== Protein abundance in human MCF10A cells carrying PIK3CA H1047R, day 1 of a time course (1 to 432 of 7349) ==

These are MCF10A non-transformed breast epithelial cells engineered to carry H1047R, a common activating hotspot mutation in PIK3CA, the catalytic subunit of PI3K, which drives AKT–mTOR growth signalling. Whole-cell lysates were collected on day 1 of a time course. The study asks how such oncogenic signals cause excessive growth when cells are held in G1, as they are by CDK4/6 inhibitors.

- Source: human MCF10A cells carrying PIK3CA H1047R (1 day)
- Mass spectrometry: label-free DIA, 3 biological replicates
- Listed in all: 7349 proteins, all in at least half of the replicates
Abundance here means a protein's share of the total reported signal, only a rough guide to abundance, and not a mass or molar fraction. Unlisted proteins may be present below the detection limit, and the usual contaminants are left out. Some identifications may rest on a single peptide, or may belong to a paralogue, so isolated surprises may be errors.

Gene name,Abundance (ppm)
ACTB,57000
GAPDH,25000
PLEC,20000
ANXA2,20000
ENO1,15000
TUBB4B,14000
EEF1A1,14000
HSPA8,14000
AHNAK,13000
PKM,13000
TUBA1A,12000
HSP90AA1,9400
EEF2,8300
FLNB,7800
LDHA,7500
HSP90AB1,6800
PFN1,6300
S100A2,6100
MYH9,5800
FASN,5700
YWHAZ,5700
FLNA,5600
ALDOA,5500
HSPD1,5200
H4C1,5200
H2BC11/H2BC17/H2BC3/…,4700
ATP5F1B,4600
NPM1,4500
HSPA5,4300
PPIA,4000
PRDX1,4000
ENO2,4000
ACTN1,3900
EIF4A1,3900
KRT18,3700
HSPA9,3600
TKT,3400
S100A6,3300
RPS27A,3300
NME1-NME2,3200
HSP90B1,3200
CLTC,3200
ATP5F1A,3100
GSTP1,2900
ANXA1,2900
DYNC1H1,2900
PGK1,2800
NCL,2800
CFL1,2700
RPL4,2700
SERPINB5,2600
SLC3A2,2600
EIF5A,2600
PRDX6,2600
RPS3,2500
TAGLN2,2500
ANXA5,2500
PYGB,2500
P4HB,2500
LMNA,2400
HSPA1A/HSPA1B,2400
S100A10,2400
LDHB,2400
KRT7,2300
TMSB10,2300
EEF1G,2300
VCP,2200
LGALS1,2200
PDIA3,2200
GPI,2100
HNRNPK,2100
HSPE1,2100
H2AX,2000
CCT8,1900
RPLP2,1900
ACLY,1900
ANPEP,1900
SFN,1900
TUBB,1900
RPL6,1900
CALR,1800
EPPK1,1800
PABPC1,1800
RPL7,1800
RPS4X,1800
RPSA,1800
HNRNPA2B1,1800
TXN,1700
RDX,1700
RACK1,1700
IQGAP1,1700
CALM1/CALM2/CALM3,1700
SLC25A6,1700
TPI1,1700
CCT3,1700
S100A11,1600
ACTN4,1600
RPS9,1600
RPS13,1600
TPM4,1600
HNRNPA1,1600
CCT2,1600
UBA1,1500
H2AC20/H2AC18,1500
CANX,1500
PPIB,1500
CCT6A,1500
HNRNPU,1500
RAN,1500
RPS16,1500
HNRNPC,1400
RPS18,1400
RPLP0,1400
TUBB3,1400
GDI2,1400
RPS7,1300
RPL3,1300
YWHAE,1300
SND1,1300
VDAC1,1300
RPL13,1300
RPS2,1300
PGAM1,1300
RPS8,1300
MDH2,1300
HSPA4,1300
CCT4,1300
HSPB1,1300
RPS3A,1300
MIF,1300
RPL7A,1300
PFKP,1300
EEF1D,1200
AHCY,1200
HNRNPM,1200
TUBB6,1200
TCP1,1200
PRDX4,1200
CCT7,1200
DHX9,1200
PTBP1,1100
PLS3,1100
CLIC1,1100
XRCC6,1100
POTEI,1100
CCT5,1100
RPS25,1100
RPL27,1100
ARF3,1100
ANXA3,1100
RPL23A,1100
PRKDC,1100
FSCN1,1000
RPL18,1000
SPTAN1,1000
EPRS1,1000
CAP1,1000
GANAB,1000
RPS19,1000
ITGB4,1000
S100A14,1000
RPL10A,1000
RPS15A,990
LRPPRC,990
RPL9,990
EIF3A,980
RPS10-NUDT3,980
MYL6,980
AHNAK2,950
EIF4G1,950
TLN1,940
ATIC,940
RPL12,940
EEF1B2,930
DSP,930
STIP1,900
TPM3,900
YBX1,890
RPS6,890
RPL13A,890
LASP1,880
VCL,870
RPN1,860
CS,860
XRCC5,860
KRT8,860
MSN,860
RPL15,860
DDX3X,850
GCN1,850
RPS14,850
KPNB1,850
H3C15,840
PLIN3,820
COPA,820
VDAC2,810
PNP,810
DDX39B,800
S100A16,800
RPL27A,800
RTN4,800
DDX5,800
G3BP1,790
DDX21,790
RPL26L1,790
RARS1,780
HADHA,770
SYNCRIP,770
RPL8,770
SPTBN1,770
TUBB8,760
IARS1,750
MAP4,750
RPL5,750
RPL10,740
RPL17,730
PRDX2,730
SLC25A3,730
MVP,730
FDPS,730
TUBA4A,720
GART,720
RPL14,710
HSPH1,710
WDR1,710
PSMD2,710
SERPINH1,700
RPL11,700
FKBP4,700
PDIA4,700
RPL24,690
PA2G4,680
GSTO1,680
MYOF,680
PHB2,680
MYL12B/MYL12A,680
ITGB1,670
HK1,670
PDIA6,670
TPT1,670
RPL31,660
SFPQ,660
PCBP2,660
PTMA,660
PPP2R1A,660
CAD,660
PHB1,650
TUFM,650
EZR,650
SHMT2,650
VIM,640
MTHFD1,640
PDCD6IP,640
NARS2,630
RPL23,630
RPLP1,630
UAP1,630
TARS1,630
ILF3,610
HDLBP,610
RAB7A,610
IDH1,600
PGD,600
H1-2,600
LAMB3,600
LRRC59,600
LRBA,600
RPL38,600
SET,600
HNRNPH1,590
MACF1,590
SLC25A5,580
GARS1,580
HNRNPAB,580
RPS17,580
RAB11B,570
ATP2A2,570
KRT19,570
COPB1,560
LAMA3,560
PSMA1,560
RPN2,560
PPA1,560
ANGEL2,560
SNRNP200,560
CAND1,560
PAICS,550
MYO1B,550
NQO1,550
LARS1,550
EIF3B,550
HBS1L,540
RPS24,540
RPL28,540
LCP1,540
ITGA6,540
BZW2,540
CSE1L,540
C1QBP,530
DIAPH1,530
GOT2,530
G6PD,520
RPL35,520
EHD1,520
CBR1,520
PARP1,520
RPS12,520
RUVBL2,510
FH,510
NONO,510
SERBP1,510
HYOU1,510
RRBP1,510
PHGDH,510
FAU,500
CTNNA1,500
PARK7,500
TALDO1,500
ILF2,500
PSMD11,500
RAB6A,500
SQOR,500
OAT,490
CTSD,490
ENO3,490
RPL18A,490
RUVBL1,490
HARS1,490
IMPDH2,490
EFTUD2,480
PYGL,480
PRDX5,480
SEC31A,480
ACTR3,480
HADHB,480
PSMC3,480
BSG,480
DDOST,480
LTA4H,480
RPS20,480
VARS1,470
RPL35A,470
MACROH2A1,470
HNRNPR,470
ACAA2,470
LAMC2,470
IPO5,470
COPG1,470
ATP1A1,470
DHX15,470
ARPC2,460
PSMC2,460
KIF5B,460
EIF3L,460
HNRNPL,450
MATR3,450
AP2B1,450
ACOT7,450
EIF3C,450
ERLIN2,450
RPL32,450
PSMA7,440
RPL19,440
HNRNPA3,440
ESYT1,440
RPS23,440
FUBP1,440
MDH1,430
ARPC4,430
TRAP1,430
RPL22,430
YWHAB,430
ETF1,430
PCBP1,420
ST13,420
UGP2,420
CTTN,420
BTF3,420
DDX1,420
EIF3E,420
NACA,420
SEPTIN9,410
RPS5,410
CACYBP,410
PSMD3,410
NAP1L1,410
RPS15,410
APRT,410
H1-5,410
SRSF1,410
KARS1,410
LGALS3,410
CKMT1A,410
RPL21,410
NPEPPS,400
ACADVL,400
PSMC1,400
ARHGDIA,400
RAB1B,400
COPB2,400
RPL36,400
EIF2S1,390
ARF4,390
PRPF8,390
NARS1,390
ANXA8L1,390
NAMPT,390
ARCN1,380
ATP5PO,380
HSP90AB3P,380
AP3B1,380
CAPN1,380
ASS1,380
TCOF1,380
DBI,380
RPS11,380
SRSF3,370
FABP5,370
SSB,370
HNRNPD,370
QARS1,370
PSMD13,370
HINT1,370
HSD17B4,370
RTCB,370
TUBB2B,370
COTL1,370
TFRC,370
MYO1C,360
UBE2N,360
HDGF,360
OLA1,360

The most abundant proteins are cytoskeletal components, glycolytic enzymes and chaperones, together with epithelial proteins such as KRT18 and S100A2, and annexins A1 and A2.